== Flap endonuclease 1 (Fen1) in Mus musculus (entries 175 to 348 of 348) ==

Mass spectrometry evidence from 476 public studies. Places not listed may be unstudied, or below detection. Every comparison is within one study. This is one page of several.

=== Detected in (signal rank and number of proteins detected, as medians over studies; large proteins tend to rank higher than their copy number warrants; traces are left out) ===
- cortical GFP-negative cells	no. 1800 of 3900 (2 studies, 1400 to 2200)
- cultured microglia	no. 2400 of 7000 (1 study)
- muscle-tendon junction	no. 1700 of 3400 (1 study)
- visceral adipose tissue	no. 2300 of 6300 (2 studies, 1700 to 3000)
- back skin	no. 1800 of 3600 (1 study)
- muscle satellite cells	no. 1500 of 2700 (1 study)
- peritoneal macrophages	no. 2500 of 6800 (1 study)
- E0771 cells	no. 2300 of 6000 (1 study)
- testis	no. 2300 of 5900 (7 studies, 1800 to 3200)
- embryo head	no. 2600 of 7400 (1 study)
- colon	no. 2000 of 4400 (8 studies, middle half 1800 to 2300)
- pancreatic islets	no. 2600 of 7200 (4 studies, 2400 to 2800)
- osteoclasts	no. 1800 of 3400 (1 study)
- subcutaneous white adipose tissue	no. 2600 of 6900 (2 studies, 1000 to 4100)
- skeletal muscle	no. 2200 of 5100 (4 studies, 1500 to 5800)
- granulosa cells	no. 1800 of 3200 (1 study)
- epididymal white adipose tissue	no. 2200 of 4800 (3 studies, 2100 to 3000)
- cortical neurons	no. 2500 of 5800 (6 studies, 840 to 3900)
- lens	no. 1800 of 3200 (1 study)
- inhibitory forebrain neurons	no. 2000 of 3800 (1 study)
- forebrain	no. 2900 of 7600 (1 study)
- cortical neurons (Mus musculus with West Nile virus)	no. 2400 of 4800 (1 study)
- lung	no. 2800 of 6300 (13 studies, middle half 2000 to 3200)
- heart	no. 2800 of 6500 (3 studies, 2200 to 4500)
- alveolar macrophages	no. 2200 of 4000 (1 study)
- large intestine	no. 3000 of 7300 (1 study)
- small intestine	no. 2700 of 6000 (2 studies, 2100 to 3400)
- subcutaneous adipose tissue	no. 2800 of 6200 (2 studies, 2500 to 3100)
- MII oocytes	no. 2600 of 5200 (2 studies, 2300 to 2800)
- late 2-cell embryo	no. 2600 of 5200 (2 studies, 2500 to 2600)
- colon (Mus musculus with Citrobacter rodentium)	no. 2400 of 4700 (1 study)
- tendon	no. 2200 of 3600 (1 study)
- late 1-cell embryo	no. 2600 of 5200 (2 studies, 2500 to 2700)
- colon epithelial cells	no. 2700 of 5800 (4 studies, 1200 to 3300)
- cerebral cortex	no. 3000 of 6600 (3 studies, 1200 to 4500)
- pericytes	no. 2600 of 5000 (1 study)
- reprogrammed hepatocytes	no. 2300 of 3800 (1 study)
- activated CD4+ T cells	no. 2600 of 4600 (2 studies, 2400 to 2800)
- stomach	no. 3500 of 7700 (3 studies, 1900 to 3500)
- hippocampal neurons	no. 3500 of 7300 (2 studies, 3400 to 3500)
- glomeruli	no. 4000 of 9700 (1 study)
- liver endothelial cells	no. 2600 of 4100 (1 study)
- brown adipose tissue	no. 3300 of 6600 (2 studies, 2700 to 3900)
- prefrontal cortex	no. 3300 of 6400 (1 study)
- diaphragm	no. 3200 of 6100 (1 study)
- C2C12 myotubes	no. 3000 of 5400 (2 studies, 1800 to 4300)
- glomerular endothelial cells	no. 2600 of 4000 (1 study)
- cortical astrocytes	no. 3400 of 6500 (1 study)
- liver sinusoidal endothelial cells	no. 3400 of 6500 (1 study)
- cortical cultures (Mus musculus with Human alphaherpesvirus 1)	no. 2700 of 4100 (1 study)
- gastric epithelial cells	no. 2800 of 4400 (1 study)
- kidney	no. 3500 of 6600 (7 studies, 1200 to 6000)
- podocytes	no. 3700 of 7400 (1 study)
- cecum	no. 2800 of 4200 (1 study)
- primary neurons	no. 4200 of 9200 (1 study)
- sciatic nerve	no. 3700 of 7100 (2 studies, 3300 to 4100)
- cardiomyocytes	no. 3400 of 5500 (1 study)
- striatum	no. 4000 of 7800 (3 studies, 4000 to 4400)
- liver	no. 3700 of 6600 (22 studies, middle half 2600 to 4600)
- calvarial osteoblasts	no. 3200 of 4800 (1 study)
- cortex	no. 3800 of 6700 (1 study)
- brain	no. 3900 of 6900 (15 studies, middle half 3200 to 4400)
- brain endothelial cells	no. 3600 of 5500 (1 study)
- kidney tubules	no. 4000 of 6100 (2 studies, 3900 to 4100)
- hippocampus	no. 4400 of 7000 (4 studies, 3800 to 5200)
- thalamus	no. 4900 of 8800 (1 study)
- colon epithelium (Mus musculus with Citrobacter rodentium)	no. 4300 of 6300 (1 study)
- adipose tissue	no. 4400 of 6500 (1 study)

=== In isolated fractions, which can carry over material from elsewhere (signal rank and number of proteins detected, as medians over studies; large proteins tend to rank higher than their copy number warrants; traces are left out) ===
- embryonic fibroblasts, chromatin gradient fraction 4	no. 140 of 1900 (1 study)
- brain endothelial cells, extracellular vesicles	no. 270 of 4900 (1 study)
- MIN6 cells, extracellular vesicles	no. 140 of 1100 (1 study)
- bone marrow, cytoplasm	no. 380 of 7300 (1 study)
- embryonic fibroblasts, chromatin gradient fraction 3	no. 150 of 990 (1 study)
- embryonic stem cells, chromatin	no. 380 of 3400 (4 studies, 300 to 480)
- embryonic stem cells, nuclear extract	no. 390 of 3200 (2 studies, 270 to 500)
- bone marrow, membranes	no. 690 of 8500 (1 study)
- small intestinal epithelial cells, cytosol	no. 550 of 4900 (1 study)
- stem cells, chromatin	no. 550 of 4300 (1 study)
- early differentiated embryonic stem cells, chromatin	no. 560 of 4200 (1 study)
- J774 macrophages, light membranes	no. 480 of 3100 (1 study)
- mesothelial cells, cytosol	no. 610 of 4200 (1 study)
- C2C12 cells, cytoplasm	no. 790 of 6900 (1 study)
- embryonic stem cells, nucleus	no. 640 of 4200 (3 studies, 520 to 890)
- epiblast stem cells, chromatin	no. 640 of 4000 (1 study)
- MH-S cells, extracellular vesicles	no. 700 of 4300 (1 study)
- bone marrow neutrophils, neutrophil extracellular traps	no. 810 of 4600 (1 study)
- embryonic fibroblasts, chromatin gradient fraction 2	no. 570 of 1900 (1 study)
- retina outer nuclear layer, outer nuclear layer	no. 780 of 3200 (1 study)
- SCLC cells, extracellular vesicles	no. 680 of 2300 (1 study)
- hepatic stellate cells, cytosol	no. 800 of 3100 (1 study)
- frontal cortex, synaptosomes	no. 860 of 3000 (1 study)
- bone marrow neutrophils, neutrophil extracellular traps (Mus musculus with SFTS virus)	no. 1000 of 4200 (1 study)
- embryonic stem cells, cytosol	no. 990 of 3300 (1 study)
- mesothelial cells, membranes	no. 1400 of 6000 (1 study)
- small intestinal epithelial cells, membranes	no. 1600 of 6400 (1 study)
- lung, nuclear extract	no. 2100 of 7400 (1 study)

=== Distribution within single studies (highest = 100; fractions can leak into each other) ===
- thymus 100, spleen 54, lung 4
- blastocyst 100, morula 42, 8-cell embryo 33, 4-cell embryo 30, down to late 1-cell embryo 23
- BV-2 cells 100, microglia 74, cultured microglia 23
- cerebellum 100, cerebral cortex 23
- bone marrow 100, spleen 72, small intestine 13, large intestine 13, down to liver 5
- paw skin 100, sciatic nerve 29, dorsal root ganglion 27, dorsal spinal cord 19
- cerebellum 100, olfactory bulb 36, frontal cortex 33, hippocampus 25, down to tectum 20
- fractions of 4T1 cells: small extracellular vesicles 100, large extracellular vesicles 81, blebbisomes 74, 2800 g pellet 39, down to motile vesicles 29

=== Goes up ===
- Myc knockout vs control [splenic follicular B cells from mice, sorted and activated in culture with anti-IgM and IL-4 for 24 h]: 1.7× (n=3)
- blastocyst vs full-grown oocyte [blastocysts from C57BL/6J female x PWK/PhJ male mice, cultured in vitro from 8-cell embryos vs full-grown oocytes of C57BL/6J female mice]: quantified only in Blastocyst (n=2)
- high-fat diet vs normal chow diet [interscapular brown adipose tissue of mice]: 1.4× (n=4)
- lysolecithin lesion at 7 dpi vs no injection [corpus callosum of mice]: 2× (n=4)
- lysolecithin lesion at 14 dpi vs no injection [corpus callosum of mice]: 1.6× (n=5)
- 4 weeks high-fat diet then 4 weeks chow vs 8 weeks regular chow [epididymal visceral white adipose tissue of mice]: 2.9× (n=5)
- 120 h vs 0 h [mouse embryonic stem cell-derived gastruloids]: 1.6× (n=3)
- wild-type Citrobacter rodentium infection vs uninfected [intestinal epithelial cells isolated from the colon of mice]: 1.5× (n=2)
- liver-specific Uox knockout vs control [kidney of mice with hepatocyte-specific Uox deletion and control mice]: 2× (n=6)
- high-fat diet, L-NAME and chronic hypoxia vs standard chow diet [left ventricle of adult mice]: 1.6× (n=5)
- chronic hypoxia added to high-fat diet and L-NAME vs high-fat diet and L-NAME alone [left ventricle of adult mice]: 1.8× (n=5)
- CDAHFD vs regular chow [liver of mice]: 1.9× (n=6)
- CCl4 vs olive oil control [liver of male C57BL/6 mice]: 2.7× (n=3)
- hepatocyte Tsc1 knockout with RagA GTP vs wild type [livers of adult female mice after 24 h fasting]: 1.9× (n=4)
- liver-specific Lonp1 knockout vs wild type [liver of mice]: 1.7× (n=3)
- Pkp2 conditional knockout vs control [right ventricle of mice]: 1.5× (n=5)
- high-fat diet, L-NAME and chronic hypoxia vs standard chow diet [right ventricle of adult mice]: 1.7× (n=4)
- chronic hypoxia vs standard chow diet (normoxia) [right ventricle of adult mice]: 2.5× (n=4)
- round spermatids vs late diplotene spermatocytes [sorted male germ cells from mouse testis]: 1.5× (n=3)
- spared nerve injury vs sham surgery, 14 days after [sciatic nerve of 4-week-old female mice]: 2.3× (n=5)
- spared nerve injury vs sham surgery, 14 days after [sciatic nerve of 4-week-old male mice]: 2× (n=6)
- activated (CD11a-positive) vs control (CD11a-negative) CD4+ T cells, in wild-type mice [flow-sorted splenic CD4+ T cells from Plasmodium chabaudi-infected mice at day 6 of infection]: 1.8× (n=3)
- activated (CD11a-positive) vs control (CD11a-negative) CD4+ T cells, in P2rx7 knockout mice [flow-sorted splenic CD4+ T cells from Plasmodium chabaudi-infected mice at day 6 of infection]: 1.8× (n=3)

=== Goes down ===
- TLR9 ligand added vs none, in wild-type B cells stimulated with anti-IgM and anti-CD40 [splenic CD23+ B cells from mice, purified and stimulated in vitro]: 1.3× (n=4)
- Compound 27 Elovl1 inhibitor (5 days) vs vehicle [cytoplasmic fraction of bone marrow cells from INR leukemic mice co-cultured with bone marrow endothelial cells]: 1.8× (n=3)
- LPS (48 h) vs untreated, wild type [bone marrow-derived macrophages from mice]: 1.6× (n=3)
- 4 weeks vs 1 week of age [brain of C57BL/6J mice]: 2.4× (n=9)
- CD3/CD28 activation for 24 h vs non-stimulated, empty vector [primary CD4+ T cells from mice transduced with an empty vector]: 1.7× (n=4)
- CD3/CD28 activation for 48 h vs non-stimulated, empty vector [primary CD4+ T cells from mice transduced with an empty vector]: 2.1× (n=4)
- ZNG1 mutant vs wild type, both with Beng50 [cultured mouse cells with mutant ZNG1 vs cultured mouse cells with wild-type ZNG1]: 1.5× (n=4)
- CYLD-deficient vs wild-type, day 3 of reprogramming [mouse embryonic fibroblasts and early iPSC colonies during reprogramming with Yamanaka factors]: 2.2× (n=3)
- CYLD-deficient vs wild-type, day 4 of reprogramming [mouse embryonic fibroblasts and early iPSC colonies during reprogramming with Yamanaka factors]: 1.6× (n=3)
- TGFB1 vs untreated, in wild-type hepatocytes [conditioned medium (secretome) of cultured wild-type mouse hepatocytes]: quantified only in WT control (n=4)
- differentiated enterocyte-like state (Wnt inhibition with IWP-2) vs crypt-like state (Wnt stimulation with CHIR99021) [mini-gut organoids grown from mouse Lgr5+ intestinal stem cells in Matrigel]: 2.5× (n=3)
- differentiated (Wnt inhibition, IWP-2) vs crypt-like (Wnt stimulation, CHIR99021) [mini-gut organoids grown in Matrigel from mouse Lgr5+ intestinal stem cells]: 2.5× (n=3)
- 4 weeks vs 1 week of age [kidney of C57BL/6J mice]: 3.3× (n=10)
- postnatal day 1 vs embryonic day 15.5, wild type [whole lenses of postnatal day 1 C57BL/6J mice vs whole lenses of embryonic day 15.5 C57BL/6J mice]: 1.7× (n=3)
- NPLC0393 vs no NPLC0393, both with CCl4 [liver of male C57BL/6 mice]: 2× (n=3)
- 4 weeks vs 1 week of age [liver of C57BL/6J mice]: 2.7× (n=10)
- E15.5 vs E14 [neocortex lysate of CD-1 mice]: 1.7× (n=3)
- P0 vs E17 [neocortex lysate of CD-1 mice]: 1.7× (n=3)
- valinomycin vs vehicle [mouse NIH-3T3 fibroblasts]: 2.5× (n=3)
- valinomycin with oleic acid vs valinomycin alone [mouse NIH-3T3 fibroblasts]: 2.3× (n=3)
- cycloheximide vs control [mouse NIH/3T3 fibroblasts]: 1.8× (n=4)
- postnatal day 5 vs day 2 [oocytes isolated from mouse ovaries]: 4.7× (n=6)
- postnatal day 15 vs day 10 [oocytes isolated from mouse ovaries]: 1.9× (n=6)
- ERK inhibitor (24 h) vs DMSO [primary myoblasts isolated from mouse gastrocnemius muscle and expanded in culture]: 2× (n=3)
- 14-week-old vs 4-week-old females [sciatic nerve of C57BL/6J mice]: 1.8× (n=3)
- old vs young [back skin of mice]: 1.5× (n=4)
- zygotene vs leptotene spermatocytes [sorted male germ cells from mouse testis]: 1.6× (n=3)
- 4 weeks vs 1 week of age [spleen of C57BL/6J mice]: 1.8× (n=10)
- cold (5 °C) vs thermoneutral (30 °C), 3 weeks [subcutaneous white adipose tissue of male C57BL/6J mice]: 1.7× (n=5)

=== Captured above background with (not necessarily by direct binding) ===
- EdU pulse vs DMSO control, harvested immediately [streptavidin pull-downs of EdU-labelled DNA-bound proteins from murine polyomavirus-infected C57 mouse embryonic fibroblasts]: 18× (n=5)
- EdU pulse-chase (2 h) vs DMSO control with 2 h chase [streptavidin pull-downs of EdU-labelled DNA-bound proteins from murine polyomavirus-infected C57 mouse embryonic fibroblasts]: 18× (n=5)
- Morc3-3xFLAG pull-down vs untagged control pull-down [anti-FLAG pull-downs from crosslinked chromatin of mouse embryonic stem cells]: quantified only in Morc3-FLAG (n=3)
- RNA:ISD hybrid vs single-stranded ISD DNA [nucleic acid affinity pull-downs from lysates of mouse RAW 264.7 macrophages]: quantified only in RNA:DNA hybrid (n=4)

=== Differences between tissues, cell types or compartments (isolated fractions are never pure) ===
- MoVes vs small EVs [extracellular vesicles from mouse 4T1 breast cancer cells]: 3× lower (n=3)
- MoVes vs large EVs [extracellular vesicles from mouse 4T1 breast cancer cells]: 3.2× lower (n=3)
- cerebellum vs frontal cortex [Mus musculus]: 3× higher (n=8)
- GFP-positive interneurons vs GFP-negative cells, both from sham mice [Mus musculus]: 1.8× higher (n=6)
- nucleus vs whole cell input [mouse neural stem cells]: 1.8× higher (n=4)
- nucleus vs cytosol [mouse neural stem cells]: 1.6× higher (n=4)
- podocytes vs endothelial cells [Mus musculus]: 1.7× lower (n=5)
- outer nuclear layer vs photoreceptor segments, in control mice [Mus musculus]: 3.8× higher (n=6)
- epithelial cell-enriched fraction vs whole jejunum tissue [Mus musculus]: 1.6× lower (n=9)
- TIS vs parental cell lysate [Mus musculus T-cell blasts]: 7.6× lower (n=3)
- exosomes vs parental cell lysate [Mus musculus T-cell blasts]: 1.8× lower (n=3)
- TIS vs parental cell lysate [Mus musculus T-cell blasts]: 2.7× lower (n=3)
- exosomes vs parental cell lysate [Mus musculus T-cell blasts]: 3.1× lower (n=3)
- thymus vs spleen [Mus musculus]: 1.6× higher (n=3)